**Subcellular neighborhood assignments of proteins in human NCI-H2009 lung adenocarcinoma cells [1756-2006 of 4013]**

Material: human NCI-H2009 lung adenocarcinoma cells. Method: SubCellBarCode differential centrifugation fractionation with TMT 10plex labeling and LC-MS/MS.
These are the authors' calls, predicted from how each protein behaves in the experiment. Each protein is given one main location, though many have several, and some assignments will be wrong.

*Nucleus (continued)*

| gene | protein name | note |
| --- | --- | --- |
| BRPF1 | Peregrin |  |
| BRWD1 | Bromodomain and WD repeat-containing protein 1 |  |
| BRWD3 | Bromodomain and WD repeat-containing protein 3 |  |
| BTAF1 | TATA-binding protein-associated factor 172 |  |
| BTBD16 | BTB/POZ domain-containing protein 16 |  |
| BTD | Biotinidase | annotated in UniProt as secreted and extracellular space |
| BUB3 | Mitotic checkpoint protein BUB3 |  |
| BUD13 | BUD13 homolog |  |
| BYSL | Bystin |  |
| C11orf58 | Small acidic protein |  |
| C11orf98 | Uncharacterized protein C11orf98 |  |
| C12orf43 | Protein CUSTOS |  |
| C15orf39 | Uncharacterized protein C15orf39 |  |
| C16orf87 | UPF0547 protein C16orf87 |  |
| C19orf47 | Uncharacterized protein C19orf47 |  |
| C19orf53 | Leydig cell tumor 10 kDa protein homolog |  |
| C19orf57 | Alternative protein C19orf57 |  |
| C1D | Nuclear nucleic acid-binding protein C1D |  |
| C1RL | Complement C1r subcomponent-like protein | annotated in UniProt as secreted |
| C1orf174 | UPF0688 protein C1orf174 |  |
| C1orf52 | UPF0690 protein C1orf52 |  |
| C2orf49 | Ashwin |  |
| C2orf68 | UPF0561 protein C2orf68 |  |
| C5orf22 | UPF0489 protein C5orf22 |  |
| C7orf50 | C7orf50 protein |  |
| C8orf33 | UPF0488 protein C8orf33 |  |
| C9orf78 | Splicing factor C9orf78 |  |
| C9orf85 | Uncharacterized protein C9orf85 |  |
| CA1 | Carbonic anhydrase 1 | annotated in UniProt as cytoplasm |
| CA5B | Carbonic anhydrase 5B, mitochondrial | annotated in UniProt as mitochondrion |
| CAAP1 | Caspase activity and apoptosis inhibitor 1 |  |
| CABIN1 | Calcineurin-binding protein cabin-1 |  |
| CABP7 | Calcium-binding protein 7 | annotated in UniProt as Golgi and cytoplasm |
| CACNG6 | Voltage-dependent calcium channel gamma-6 subunit | annotated in UniProt as cell membrane |
| CACTIN | Splicing factor Cactin |  |
| CACUL1 | CDK2-associated and cullin domain-containing protein 1 |  |
| CALR | Calreticulin | annotated in UniProt as endoplasmic reticulum and cytoplasm |
| CALU | Calumenin | annotated in UniProt as endoplasmic reticulum and Golgi |
| CAPRIN2 | Caprin-2 | annotated in UniProt as cytoplasm and mitochondrion |
| CAPS2 | Calcyphosin-2 |  |
| CARMIL3 | Capping protein, Arp2/3 and myosin-I linker protein 3 | annotated in UniProt as cytoplasm and cell membrane |
| CASC3 | Protein CASC3 |  |
| CBFA2T2 | Protein CBFA2T2 |  |
| CBLL1 | E3 ubiquitin-protein ligase Hakai |  |
| CBX3 | Chromobox protein homolog 3 |  |
| CBX4 | E3 SUMO-protein ligase CBX4 |  |
| CBX6 | Chromobox protein homolog 6 |  |
| CCAR1 | Cell division cycle and apoptosis regulator protein 1 | annotated in UniProt as cytoplasm and perinuclear region |
| CCAR2 | Cell cycle and apoptosis regulator protein 2 |  |
| CCDC106 | Coiled-coil domain-containing protein 106 |  |
| CCDC117 | Coiled-coil domain-containing protein 117 |  |
| CCDC12 | Coiled-coil domain-containing protein 12 |  |
| CCDC157 | Coiled-coil domain-containing protein 157 |  |
| CCDC174 | Coiled-coil domain-containing protein 174 |  |
| CCDC59 | Thyroid transcription factor 1-associated protein 26 |  |
| CCDC82 | Coiled-coil domain-containing protein 82 |  |
| CCDC86 | Coiled-coil domain-containing protein 86 |  |
| CCDC97 | Coiled-coil domain-containing protein 97 |  |
| CCNC | Cyclin-C |  |
| CCNE1 | G1/S-specific cyclin-E1 |  |
| CCNE2 | G1/S-specific cyclin-E2 |  |
| CCNH | Cyclin-H |  |
| CCNK | Cyclin-K |  |
| CCNL1 | Cyclin-L1 |  |
| CCNL2 | Cyclin-L2 |  |
| CCNQ | Cyclin-Q |  |
| CCNT1 | Cyclin-T1 |  |
| CCNT2 | Cyclin-T2 |  |
| CD2BP2 | CD2 antigen cytoplasmic tail-binding protein 2 |  |
| CD3EAP | DNA-directed RNA polymerase I subunit RPA34 |  |
| CDADC1 | Cytidine and dCMP deaminase domain-containing protein 1 |  |
| CDC14B | Dual specificity protein phosphatase CDC14B |  |
| CDC27 | Cell division cycle protein 27 homolog |  |
| CDC42EP3 | Cdc42 effector protein 3 | annotated in UniProt as endomembrane system and cytoplasm |
| CDC5L | Cell division cycle 5-like protein |  |
| CDC7 | Cell division cycle 7-related protein kinase |  |
| CDC73 | Parafibromin |  |
| CDCA5 | Sororin |  |
| CDCA7 | Cell division cycle-associated protein 7 |  |
| CDCA7L | Cell division cycle-associated 7-like protein |  |
| CDCA8 | Borealin |  |
| CDK11A | Cyclin-dependent kinase 11A |  |
| CDK11B | Cyclin-dependent kinase 11B |  |
| CDK12 | Cyclin-dependent kinase 12 |  |
| CDK13 | Cyclin-dependent kinase 13 |  |
| CDK2AP1 | Cyclin-dependent kinase 2-associated protein 1 |  |
| CDK7 | Cyclin-dependent kinase 7 |  |
| CDK8 | Cyclin-dependent kinase 8 |  |
| CDK9 | Cyclin-dependent kinase 9 |  |
| CDKN1A | Cyclin-dependent kinase inhibitor 1 |  |
| CDKN1B | Cyclin-dependent kinase inhibitor 1B |  |
| CDKN2AIP | CDKN2A-interacting protein |  |
| CDKN2AIPNL | CDKN2AIP N-terminal-like protein |  |
| CDNF | Cerebral dopamine neurotrophic factor | annotated in UniProt as secreted |
| CDPF1 | Cysteine-rich DPF motif domain-containing protein 1 |  |
| CDT1 | DNA replication factor Cdt1 |  |
| CDYL | Chromodomain Y-like protein |  |
| CEBPD | CCAAT/enhancer-binding protein delta |  |
| CEBPG | CCAAT/enhancer-binding protein gamma |  |
| CEBPZ | CCAAT/enhancer-binding protein zeta |  |
| CELF1 | CUGBP Elav-like family member 1 |  |
| CELF2 | CUGBP Elav-like family member 2 |  |
| CENPB | Major centromere autoantigen B |  |
| CENPC | Centromere protein C |  |
| CENPH | Centromere protein H |  |
| CENPL | Centromere protein L |  |
| CENPM | Centromere protein M |  |
| CENPN | Centromere protein N |  |
| CENPO | Centromere protein O |  |
| CENPP | Centromere protein P |  |
| CENPQ | Centromere protein Q |  |
| CENPU | Centromere protein U |  |
| CENPV | Centromere protein V |  |
| CENPW | Centromere protein W |  |
| CENPX | Centromere protein X |  |
| CES2 | Cocaine esterase | annotated in UniProt as endoplasmic reticulum |
| CFAP20 | Cilia- and flagella-associated protein 20 |  |
| CFDP1 | Craniofacial development protein 1 |  |
| CFI | Complement factor I | annotated in UniProt as secreted and extracellular space |
| CGAS | Cyclic GMP-AMP synthase |  |
| CGGBP1 | CGG triplet repeat-binding protein 1 |  |
| CHAF1A | Chromatin assembly factor 1 subunit A |  |
| CHAMP1 | Chromosome alignment-maintaining phosphoprotein 1 |  |
| CHCHD10 | Coiled-coil-helix-coiled-coil-helix domain-containing protein 10, mitochondrial | annotated in UniProt as mitochondrion |
| CHD1 | Chromodomain-helicase-DNA-binding protein 1 |  |
| CHD1L | Chromodomain-helicase-DNA-binding protein 1-like |  |
| CHD2 | Chromodomain-helicase-DNA-binding protein 2 |  |
| CHD3 | Chromodomain-helicase-DNA-binding protein 3 |  |
| CHD4 | Chromodomain-helicase-DNA-binding protein 4 |  |
| CHD5 | Chromodomain-helicase-DNA-binding protein 5 |  |
| CHD6 | Chromodomain-helicase-DNA-binding protein 6 |  |
| CHD7 | Chromodomain-helicase-DNA-binding protein 7 |  |
| CHD8 | Chromodomain-helicase-DNA-binding protein 8 |  |
| CHD9 | Chromodomain-helicase-DNA-binding protein 9 |  |
| CHEK2 | Serine/threonine-protein kinase Chk2 |  |
| CHERP | Calcium homeostasis endoplasmic reticulum protein | annotated in UniProt as cytoplasm and perinuclear region |
| CHFR | E3 ubiquitin-protein ligase CHFR |  |
| CHGB | Secretogranin-1 | annotated in UniProt as secreted |
| CHI3L1 | Chitinase-3-like protein 1 | annotated in UniProt as secreted and extracellular space |
| CHID1 | Chitinase domain-containing protein 1 | annotated in UniProt as secreted and lysosome |
| CHTF18 | Chromosome transmission fidelity protein 18 homolog |  |
| CHTF8 | Chromosome transmission fidelity protein 8 homolog |  |
| CHTOP | Chromatin target of PRMT1 protein |  |
| CIC | Protein capicua homolog |  |
| CIR1 | Corepressor interacting with RBPJ 1 |  |
| CIRBP | Cold-inducible RNA-binding protein |  |
| CIZ1 | Cip1-interacting zinc finger protein |  |
| CKAP2 | Cytoskeleton-associated protein 2 | annotated in UniProt as cytoplasm and cytoskeleton |
| CKAP2L | Cytoskeleton-associated protein 2-like | annotated in UniProt as cytoplasm and cytoskeleton |
| CLASRP | CLK4-associating serine/arginine rich protein |  |
| CLCA4 | Calcium-activated chloride channel regulator 4 | annotated in UniProt as cell membrane and apical cell membrane |
| CLEC3B | Tetranectin | annotated in UniProt as secreted |
| CLK1 | Dual specificity protein kinase CLK1 |  |
| CLK2 | Dual specificity protein kinase CLK2 |  |
| CLK3 | Dual specificity protein kinase CLK3 |  |
| CLK4 | Dual specificity protein kinase CLK4 |  |
| CLN5 | Bis(monoacylglycero)phosphate synthase CLN5 | annotated in UniProt as lysosome and membrane |
| CLOCK | Circadian locomoter output cycles protein kaput |  |
| CLP1 | Polyribonucleotide 5'-hydroxyl-kinase Clp1 |  |
| CLSPN | Claspin |  |
| CMAS | N-acylneuraminate cytidylyltransferase |  |
| CMC4 | Cx9C motif-containing protein 4 | annotated in UniProt as mitochondrion |
| CMSS1 | Protein CMSS1 |  |
| CMTR1 | Cap-specific mRNA (nucleoside-2'-O-)-methyltransferase 1 |  |
| CNPY2 | Protein canopy homolog 2 | annotated in UniProt as endoplasmic reticulum |
| CNPY3 | Protein canopy homolog 3 | annotated in UniProt as endoplasmic reticulum |
| CNPY4 | Protein canopy homolog 4 | annotated in UniProt as secreted |
| CNTNAP4 | Contactin-associated protein-like 4 | annotated in UniProt as presynaptic cell membrane |
| COA7 | Cytochrome c oxidase assembly factor 7 | annotated in UniProt as mitochondrion |
| COIL | Coilin |  |
| COL5A2 | Collagen alpha-2(V) chain | annotated in UniProt as secreted and extracellular space |
| COL6A1 | Collagen alpha-1(VI) chain | annotated in UniProt as secreted and extracellular space |
| COL6A2 | Collagen alpha-2(VI) chain | annotated in UniProt as secreted and extracellular space |
| COLGALT1 | Procollagen galactosyltransferase 1 | annotated in UniProt as endoplasmic reticulum |
| CORO1C | Coronin-1C | annotated in UniProt as cell membrane and cell projection |
| CPA4 | Carboxypeptidase A4 | annotated in UniProt as secreted |
| CPOX | Oxygen-dependent coproporphyrinogen-III oxidase, mitochondrial | annotated in UniProt as mitochondrion |
| CPQ | Carboxypeptidase Q | annotated in UniProt as endoplasmic reticulum and Golgi |
| CPSF1 | Cleavage and polyadenylation specificity factor subunit 1 |  |
| CPSF2 | Cleavage and polyadenylation specificity factor subunit 2 |  |
| CPSF3 | Cleavage and polyadenylation specificity factor subunit 3 |  |
| CPSF4 | Cleavage and polyadenylation specificity factor subunit 4 |  |
| CPSF6 | Cleavage and polyadenylation specificity factor subunit 6 |  |
| CPSF7 | Cleavage and polyadenylation specificity factor subunit 7 |  |
| CPVL | Probable serine carboxypeptidase CPVL |  |
| CRAMP1 | Protein cramped-like |  |
| CREB1 | Cyclic AMP-responsive element-binding protein 1 |  |
| CREBBP | CREB-binding protein |  |
| CREG2 | Protein CREG2 | annotated in UniProt as secreted |
| CRELD2 | Protein disulfide isomerase CRELD2 | annotated in UniProt as endoplasmic reticulum |
| CRH | Corticoliberin | annotated in UniProt as secreted |
| CRIM1 | Cysteine-rich motor neuron 1 protein | annotated in UniProt as secreted and cell membrane |
| CRNKL1 | Crooked neck-like protein 1 |  |
| CRTC2 | CREB-regulated transcription coactivator 2 |  |
| CRY1 | Cryptochrome-1 |  |
| CRY2 | Cryptochrome-2 |  |
| CRYBG1 | Beta/gamma crystallin domain-containing protein 1 |  |
| CS | Citrate synthase, mitochondrial | annotated in UniProt as mitochondrion |
| CSPP1 | Centrosome and spindle pole-associated protein 1 | annotated in UniProt as cytoplasm and cytoskeleton |
| CSRP2 | Cysteine and glycine-rich protein 2 |  |
| CST6 | Cystatin-M | annotated in UniProt as secreted |
| CSTF1 | Cleavage stimulation factor subunit 1 |  |
| CSTF2 | Cleavage stimulation factor subunit 2 |  |
| CSTF3 | Cleavage stimulation factor subunit 3 |  |
| CTBP1 | C-terminal-binding protein 1 |  |
| CTBP2 | C-terminal-binding protein 2 |  |
| CTBS | Di-N-acetylchitobiase | annotated in UniProt as lysosome |
| CTDP1 | RNA polymerase II subunit A C-terminal domain phosphatase |  |
| CTDSPL2 | CTD small phosphatase-like protein 2 |  |
| CTHRC1 | Collagen triple helix repeat-containing protein 1 | annotated in UniProt as secreted and extracellular space |
| CTNNBL1 | Beta-catenin-like protein 1 |  |
| CTR9 | RNA polymerase-associated protein CTR9 homolog |  |
| CTSB | Cathepsin B | annotated in UniProt as lysosome and melanosome |
| CTSC | Dipeptidyl peptidase 1 | annotated in UniProt as lysosome |
| CTSH | Pro-cathepsin H | annotated in UniProt as lysosome |
| CTSO | Cathepsin O | annotated in UniProt as lysosome |
| CTSZ | Cathepsin Z | annotated in UniProt as lysosome |
| CUTC | Copper homeostasis protein cutC homolog |  |
| CWC15 | Spliceosome-associated protein CWC15 homolog |  |
| CWC22 | Pre-mRNA-splicing factor CWC22 homolog |  |
| CWC25 | Pre-mRNA-splicing factor CWC25 homolog |  |
| CWC27 | Spliceosome-associated protein CWC27 homolog |  |
| CWF19L1 | CWF19-like protein 1 |  |
| CWF19L2 | CWF19-like protein 2 |  |
| CXXC1 | CXXC-type zinc finger protein 1 |  |
| CYCS | Cytochrome c | annotated in UniProt as mitochondrion |
| CYP4X1 | Cytochrome P450 4X1 | annotated in UniProt as endoplasmic reticulum and microsome membrane |
| DAB2 | Disabled homolog 2 | annotated in UniProt as cytoplasm and cytoplasmic vesicle |
| DAPK3 | Death-associated protein kinase 3 |  |
| DAXX | Death domain-associated protein 6 |  |
| DAZAP1 | DAZ-associated protein 1 |  |
| DBF4 | Protein DBF4 homolog A |  |
| DBR1 | Lariat debranching enzyme |  |
| DCAF1 | DDB1- and CUL4-associated factor 1 |  |
| DCAF13 | DDB1- and CUL4-associated factor 13 |  |
| DCAF15 | DDB1- and CUL4-associated factor 15 |  |
| DCAF16 | DDB1- and CUL4-associated factor 16 |  |
| DCAF17 | DDB1- and CUL4-associated factor 17 |  |
| DCAF4 | DDB1- and CUL4-associated factor 4 |  |
| DCAF5 | DDB1- and CUL4-associated factor 5 |  |
| DCLRE1B | 5' exonuclease Apollo |  |
| DCLRE1C | Protein artemis |  |
| DCP2 | m7GpppN-mRNA hydrolase |  |
| DCPS | m7GpppX diphosphatase |  |
| DCUN1D4 | DCN1-like protein 4 |  |
| DCUN1D5 | DCN1-like protein 5 |  |
| DDA1 | DET1- and DDB1-associated protein 1 |  |
| DDX1 | ATP-dependent RNA helicase DDX1 |  |
| DDX10 | Probable ATP-dependent RNA helicase DDX10 |  |
| DDX17 | Probable ATP-dependent RNA helicase DDX17 |  |
| DDX18 | ATP-dependent RNA helicase DDX18 |  |